Homo sapiens VWA9 (Integrator complex subunit 14)

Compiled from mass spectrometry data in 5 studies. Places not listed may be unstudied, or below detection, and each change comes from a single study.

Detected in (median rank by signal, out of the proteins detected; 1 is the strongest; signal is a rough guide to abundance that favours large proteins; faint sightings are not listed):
* T-ALL cells; #2500 of 7500 (1 study)
* LM2 cells; #2600 of 7400 (1 study)
* iPSC-derived microglia; #3500 of 6500 (1 study)
* iPSC-derived astrocytes (Homo sapiens with JC polyomavirus); #4800 of 7600 (1 study)

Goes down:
* day 13 of differentiation vs day 0 iPSCs — human Ff-I01 iPSCs differentiated into hepatocyte-like cells in 2D culture — 1.4x (n=3)
* day 17 of differentiation vs day 0 iPSCs — human Ff-I01 iPSCs differentiated into hepatocyte-like cells in 2D culture — 1.5x (n=2)
* day 21 of differentiation vs day 0 iPSCs — human Ff-I01 iPSCs differentiated into hepatocyte-like cells in 2D culture — 1.7x (n=3)